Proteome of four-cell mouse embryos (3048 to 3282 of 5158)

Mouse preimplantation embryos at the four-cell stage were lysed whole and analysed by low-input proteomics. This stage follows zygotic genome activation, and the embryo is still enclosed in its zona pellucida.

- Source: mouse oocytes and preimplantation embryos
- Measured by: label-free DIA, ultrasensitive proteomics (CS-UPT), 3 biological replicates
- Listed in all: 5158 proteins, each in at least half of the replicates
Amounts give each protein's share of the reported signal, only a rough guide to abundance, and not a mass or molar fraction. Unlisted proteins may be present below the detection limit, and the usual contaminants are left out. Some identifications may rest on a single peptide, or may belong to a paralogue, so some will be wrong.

Aplf (Aprataxin and PNK-like factor): 28 ppm; Pex16 (Peroxisomal membrane protein PEX16): 28 ppm; Plekhf2 (Pleckstrin homology domain-containing family F member 2): 28 ppm; Fam241b (Protein FAM241B): 28 ppm; Hccs (Holocytochrome c-type synthase): 28 ppm; Ube4a (Ubiquitin conjugation factor E4 A): 28 ppm; U2af1 (Splicing factor U2AF 35 kDa subunit): 28 ppm; Zar1 (Zygote arrest protein 1): 28 ppm; Nagk (N-acetyl-D-glucosamine kinase): 28 ppm; Nudcd1 (NudC domain-containing protein 1): 28 ppm; Ptrhd1 (Putative peptidyl-tRNA hydrolase PTRHD1): 28 ppm; Chmp7 (Charged multivesicular body protein 7): 27 ppm; Cbl (E3 ubiquitin-protein ligase CBL): 27 ppm; Rbbp9 (Serine hydrolase RBBP9): 27 ppm; Prkag1 (5'-AMP-activated protein kinase subunit gamma-1): 27 ppm; Gm2a (Ganglioside GM2 activator): 27 ppm; Serf2 (Small EDRK-rich factor 2): 27 ppm; Cwc27 (Spliceosome-associated protein CWC27 homolog): 27 ppm; Brap (BRCA1-associated protein): 27 ppm; Smarca2 (SWI/SNF-related matrix-associated actin-dependent regulator of chromatin subfamily A member 2): 27 ppm; Aurkaip1 (Small ribosomal subunit protein mS38): 27 ppm; Rbm3 (RNA-binding protein 3): 27 ppm.
Tpm1 (Tropomyosin alpha-1 chain): 27 ppm; Sympk (Symplekin): 27 ppm; Nop10 (H/ACA ribonucleoprotein complex subunit 3): 27 ppm; Kdsr (3-ketodihydrosphingosine reductase): 27 ppm; Mrpl12 (Large ribosomal subunit protein bL12m): 27 ppm; Dnlz (DNL-type zinc finger protein): 27 ppm; Klhl12 (Kelch-like protein 12): 27 ppm; Scyl3 (Protein-associating with the carboxyl-terminal domain of ezrin): 27 ppm; Zc3h18 (Zinc finger CCCH domain-containing protein 18): 27 ppm; Golph3 (Golgi phosphoprotein 3): 27 ppm; Cd36 (Platelet glycoprotein 4): 27 ppm; Slc23a2 (Solute carrier family 23 member 2): 27 ppm; Ap3d1 (AP-3 complex subunit delta-1): 27 ppm; Cep164 (Centrosomal protein of 164 kDa): 27 ppm; Hspbap1 (HSPB1-associated protein 1): 27 ppm; Acin1 (Apoptotic chromatin condensation inducer in the nucleus): 27 ppm; Lamtor3 (Ragulator complex protein LAMTOR3): 27 ppm; Nos1 (Nitric oxide synthase 1): 27 ppm; Reep4 (Receptor expression-enhancing protein 4): 27 ppm; Scamp1 (Secretory carrier-associated membrane protein 1): 27 ppm; Gpatch11 (G patch domain-containing protein 11): 27 ppm; Wdr43 (WD repeat-containing protein 43): 27 ppm.
Triobp (TRIO and F-actin-binding protein): 27 ppm; Snapin (SNARE-associated protein Snapin): 27 ppm; Trim36 (E3 ubiquitin-protein ligase Trim36): 27 ppm; Git1 (ARF GTPase-activating protein GIT1): 27 ppm; Ttpal (Alpha-tocopherol transfer protein-like): 27 ppm; Prpf38b (Pre-mRNA-splicing factor 38B): 27 ppm; Ccno (Cyclin-O): 27 ppm; Hk2 (Hexokinase-2): 27 ppm; Scrn2 (Secernin-2): 27 ppm; Safb2 (Scaffold attachment factor B2): 27 ppm; Plekha3 (Pleckstrin homology domain-containing family A member 3): 27 ppm; Ctsz (Cathepsin Z): 27 ppm; Slc2a1 (Solute carrier family 2, facilitated glucose transporter member 1): 27 ppm; Polr2h (DNA-directed RNA polymerases I, II, and III subunit RPABC3): 27 ppm; Srrm1 (Serine/arginine repetitive matrix protein 1): 27 ppm; Mcee (Methylmalonyl-CoA epimerase, mitochondrial): 27 ppm; Tdp2 (Tyrosyl-DNA phosphodiesterase 2): 27 ppm; Agk (Acylglycerol kinase, mitochondrial): 27 ppm; Clcn7 (H(+)/Cl(-) exchange transporter 7): 27 ppm; Ccdc117 (Coiled-coil domain-containing protein 117): 27 ppm; Erh (Enhancer of rudimentary homolog): 26 ppm; Chd1 (Chromodomain-helicase-DNA-binding protein 1): 26 ppm.
Srp14 (Signal recognition particle 14 kDa protein): 26 ppm; Camkmt (Calmodulin-lysine N-methyltransferase): 26 ppm; Sf3a2 (Splicing factor 3A subunit 2): 26 ppm; Sfxn5 (Sideroflexin-5): 26 ppm; Shb (SH2 domain-containing adapter protein B): 26 ppm; Otub2 (Ubiquitin thioesterase OTUB2): 26 ppm; Rad21 (Double-strand-break repair protein rad21 homolog): 26 ppm; Hic2 (Hypermethylated in cancer 2 protein): 26 ppm; Lzts1 (Leucine zipper putative tumor suppressor 1): 26 ppm; Mrtfa (Myocardin-related transcription factor A): 26 ppm; Xrcc6 (X-ray repair cross-complementing protein 6): 26 ppm; Twf2 (Twinfilin-2): 26 ppm; Snf8 (Vacuolar-sorting protein SNF8): 26 ppm; Srek1 (Splicing regulatory glutamine/lysine-rich protein 1): 26 ppm; Fam117b (Protein FAM117B): 26 ppm; Znf830 (Zinc finger protein 830): 26 ppm; Rtn4ip1 (NAD(P)H oxidoreductase RTN4IP1, mitochondrial): 26 ppm; Gstz1 (Maleylacetoacetate isomerase): 26 ppm; Acadvl (Very long-chain specific acyl-CoA dehydrogenase, mitochondrial): 26 ppm; Srp68 (Signal recognition particle subunit SRP68): 26 ppm; Ubr2 (E3 ubiquitin-protein ligase UBR2): 26 ppm; H1-2 (Histone H1.2): 26 ppm.
Bloc1s5 (Biogenesis of lysosome-related organelles complex 1 subunit 5): 26 ppm; Usp48 (Ubiquitin carboxyl-terminal hydrolase 48): 26 ppm; Oog3 (Oogenesin-3): 26 ppm; Tsr2 (Pre-rRNA-processing protein TSR2 homolog): 26 ppm; Ttc38 (Tetratricopeptide repeat protein 38): 26 ppm; Oog2 (Oogenesin-2): 26 ppm; Siah2 (E3 ubiquitin-protein ligase SIAH2): 26 ppm; Exoc4 (Exocyst complex component 4): 26 ppm; Smarcad1 (SWI/SNF-related matrix-associated actin-dependent regulator of chromatin subfamily A containing DEAD/H box 1): 26 ppm; Akap17b (A-kinase anchor protein 17B): 26 ppm, found in 2 of 3; Zdhhc7 (Palmitoyltransferase ZDHHC7): 26 ppm, found in 2 of 3; Bax (Apoptosis regulator BAX): 26 ppm; Sapcd2 (Suppressor APC domain-containing protein 2): 26 ppm; Trappc12 (Trafficking protein particle complex subunit 12): 26 ppm; Sirt4 (NAD-dependent protein lipoamidase sirtuin-4, mitochondrial): 26 ppm; Htatsf1 (17S U2 SnRNP complex component HTATSF1): 26 ppm; Tnpo3 (Transportin-3): 26 ppm; Mtres1 (Mitochondrial transcription rescue factor 1): 26 ppm; Mesd (LRP chaperone MESD): 26 ppm; Ndufb5 (NADH dehydrogenase [ubiquinone] 1 beta subcomplex subunit 5, mitochondrial): 26 ppm; Txnrd3 (Thioredoxin reductase 3): 26 ppm; Stard7 (StAR-related lipid transfer protein 7, mitochondrial): 26 ppm.
Map1b (Microtubule-associated protein 1B): 26 ppm; Gipc1 (PDZ domain-containing protein GIPC1): 26 ppm; Xpnpep3 (Xaa-Pro aminopeptidase 3): 26 ppm; Csnk1e (Casein kinase I isoform epsilon): 26 ppm; Gpx3 (Glutathione peroxidase 3): 26 ppm; Raly (RNA-binding protein Raly): 26 ppm; Comtd1 (Catechol O-methyltransferase domain-containing protein 1): 26 ppm; Pex3 (Peroxisomal biogenesis factor 3): 26 ppm; Hibch (3-hydroxyisobutyryl-CoA hydrolase, mitochondrial): 25 ppm; Myorg (Myogenesis-regulating glycosidase): 25 ppm; Ranbp10 (Ran-binding protein 10): 25 ppm; Rab17 (Ras-related protein Rab-17): 25 ppm; Fscn1 (Fascin): 25 ppm; Sde2 (Splicing regulator SDE2): 25 ppm; Tmem165 (Putative divalent cation/proton antiporter TMEM165): 25 ppm; Dennd3 (DENN domain-containing protein 3): 25 ppm; Llgl1 (Lethal(2) giant larvae protein homolog 1): 25 ppm; Nudt21 (Cleavage and polyadenylation specificity factor subunit 5): 25 ppm; Cox7a2 (Cytochrome c oxidase subunit 7A2, mitochondrial): 25 ppm; Ago3 (Protein argonaute-3): 25 ppm; Ubr7 (Putative E3 ubiquitin-protein ligase UBR7): 25 ppm; Phykpl (5-phosphohydroxy-L-lysine phospho-lyase): 25 ppm.
Ilf3 (Interleukin enhancer-binding factor 3): 25 ppm; Ficd (Protein adenylyltransferase FICD): 25 ppm; Tmem97 (Sigma intracellular receptor 2): 25 ppm; Tmed1 (Transmembrane emp24 domain-containing protein 1): 25 ppm; Gnpnat1 (Glucosamine 6-phosphate N-acetyltransferase): 25 ppm; Pold1 (DNA polymerase delta catalytic subunit): 25 ppm; Spc25 (Kinetochore protein Spc25): 25 ppm; Rbm15 (RNA-binding protein 15): 25 ppm; Coa7 (Cytochrome c oxidase assembly factor 7): 25 ppm; Ndufb7 (NADH dehydrogenase [ubiquinone] 1 beta subcomplex subunit 7): 25 ppm; Piwil1 (Piwi-like protein 1): 25 ppm; Gpat2 (Glycerol-3-phosphate acyltransferase 2, mitochondrial): 25 ppm; Arfgef2 (Brefeldin A-inhibited guanine nucleotide-exchange protein 2): 25 ppm; Plpp3 (Phospholipid phosphatase 3): 25 ppm; Gcsh (Glycine cleavage system H protein, mitochondrial): 25 ppm; Vps50 (Syndetin): 25 ppm; Mdp1 (Magnesium-dependent phosphatase 1): 25 ppm; Gins1 (DNA replication complex GINS protein PSF1): 25 ppm; Erich5 (Glutamate-rich protein 5): 25 ppm; Metap1 (Methionine aminopeptidase 1): 25 ppm; Rrp36 (Ribosomal RNA processing protein 36 homolog): 25 ppm; Grwd1 (Glutamate-rich WD repeat-containing protein 1): 25 ppm.
Fut8 (Alpha-(1,6)-fucosyltransferase): 25 ppm; Skt (Sickle tail protein): 25 ppm; Nin (Ninein): 25 ppm; Fbxo22 (F-box only protein 22): 25 ppm; Tdrd7 (Tudor domain-containing protein 7): 25 ppm; Atp11c (Phospholipid-transporting ATPase 11C): 25 ppm; Gulo (L-gulonolactone oxidase): 25 ppm; Pfdn5 (Prefoldin subunit 5): 25 ppm; Drosha (Ribonuclease 3): 25 ppm; Rps6kb2 (Ribosomal protein S6 kinase beta-2): 25 ppm; Hmga1 (High mobility group protein HMG-I/HMG-Y): 25 ppm; Gpbp1 (Vasculin): 25 ppm; Nusap1 (Nucleolar and spindle-associated protein 1): 25 ppm; Ecm1 (Extracellular matrix protein 1): 25 ppm, found in 2 of 3; Mrpl37 (Large ribosomal subunit protein mL37): 25 ppm; Csk (Tyrosine-protein kinase CSK): 25 ppm; Rab11fip1 (Rab11 family-interacting protein 1): 25 ppm; Tmem33 (Transmembrane protein 33): 25 ppm; Mrto4 (mRNA turnover protein 4 homolog): 25 ppm; Rfc5 (Replication factor C subunit 5): 25 ppm; Washc1 (WASH complex subunit 1): 25 ppm; Timm17a (Mitochondrial import inner membrane translocase subunit Tim17-A): 25 ppm.
Haus1 (HAUS augmin-like complex subunit 1): 24 ppm; Atp6v0c (V-type proton ATPase 16 kDa proteolipid subunit c): 24 ppm; Lipt1 (Lipoyl amidotransferase LIPT1, mitochondrial): 24 ppm; Gga2 (ADP-ribosylation factor-binding protein GGA2): 24 ppm; Ankrd27 (Ankyrin repeat domain-containing protein 27): 24 ppm; Herc4 (Probable E3 ubiquitin-protein ligase HERC4): 24 ppm; Slc44a1 (Choline transporter-like protein 1): 24 ppm; Dgat1 (Diacylglycerol O-acyltransferase 1): 24 ppm; Nubp2 (Cytosolic Fe-S cluster assembly factor NUBP2): 24 ppm; Rcn2 (Reticulocalbin-2): 24 ppm; Sf3b5 (Splicing factor 3B subunit 5): 24 ppm; Mfn2 (Mitofusin-2): 24 ppm; Cdkn2aip (CDKN2A-interacting protein): 24 ppm; Dhx36 (ATP-dependent DNA/RNA helicase DHX36): 24 ppm; Zcchc8 (Zinc finger CCHC domain-containing protein 8): 24 ppm; Adam17 (Disintegrin and metalloproteinase domain-containing protein 17): 24 ppm; Smu1 (WD40 repeat-containing protein SMU1): 24 ppm; Tmem209 (Transmembrane protein 209): 24 ppm; Armh3 (Armadillo-like helical domain-containing protein 3): 24 ppm; Plrg1 (Pleiotropic regulator 1): 24 ppm; Slc9a3 (Sodium/hydrogen exchanger 3): 24 ppm; Fam50a (Protein FAM50A): 24 ppm.
Yeats4 (YEATS domain-containing protein 4): 24 ppm; Ciapin1 (Anamorsin): 24 ppm; Clvs2 (Clavesin-2): 24 ppm; Zbtb18 (Zinc finger and BTB domain-containing protein 18): 24 ppm; Ggact (Gamma-glutamylaminecyclotransferase): 24 ppm; Mon1a (Vacuolar fusion protein MON1 homolog A): 24 ppm; Ccdc12 (Coiled-coil domain-containing protein 12): 24 ppm; Washc5 (WASH complex subunit 5): 24 ppm; Hdgf (Hepatoma-derived growth factor): 24 ppm; Ago2 (Protein argonaute-2): 24 ppm; Entpd5 (Ectonucleoside triphosphate diphosphohydrolase 5): 24 ppm, found in 2 of 3; Lrch4 (Leucine-rich repeat and calponin homology domain-containing protein 4): 24 ppm; Mrpl27 (Large ribosomal subunit protein bL27m): 24 ppm; Atp5mk (ATP synthase F(0) complex subunit k, mitochondrial): 24 ppm; Emc2 (ER membrane protein complex subunit 2): 24 ppm; Chkb (Choline/ethanolamine kinase): 24 ppm; Zc3h14 (Zinc finger CCCH domain-containing protein 14): 24 ppm; Slc25a14 (Brain mitochondrial carrier protein 1): 24 ppm; Crls1 (Cardiolipin synthase (CMP-forming)): 24 ppm; Pdlim7 (PDZ and LIM domain protein 7): 24 ppm; Dnajb6 (DnaJ homolog subfamily B member 6): 24 ppm; Alg8 (Dolichyl pyrophosphate Glc1Man9GlcNAc2 alpha-1,3-glucosyltransferase): 24 ppm, found in 2 of 3.
Tbc1d23 (TBC1 domain family member 23): 24 ppm; Fbxw11 (F-box/WD repeat-containing protein 11): 24 ppm; Imp4 (U3 small nucleolar ribonucleoprotein protein IMP4): 24 ppm; Pacsin3 (Protein kinase C and casein kinase II substrate protein 3): 24 ppm; Oxct2b/Oxct2a (Succinyl-CoA:3-ketoacid coenzyme A transferase 2B, mitochondrial): 24 ppm; Slc39a10 (Zinc transporter ZIP10): 24 ppm; Pik3ca (Phosphatidylinositol 4,5-bisphosphate 3-kinase catalytic subunit alpha isoform): 24 ppm; Scaf8 (SR-related and CTD-associated factor 8): 24 ppm; Aarsd1 (Alanyl-tRNA editing protein Aarsd1): 24 ppm; Spag7 (Sperm-associated antigen 7): 24 ppm; Sumo3 (Small ubiquitin-related modifier 3): 24 ppm; Tnip1 (TNFAIP3-interacting protein 1): 24 ppm; Dnttip2 (Deoxynucleotidyltransferase terminal-interacting protein 2): 24 ppm; Rps6ka6 (Ribosomal protein S6 kinase alpha-6): 24 ppm; Eed (Polycomb protein EED): 24 ppm.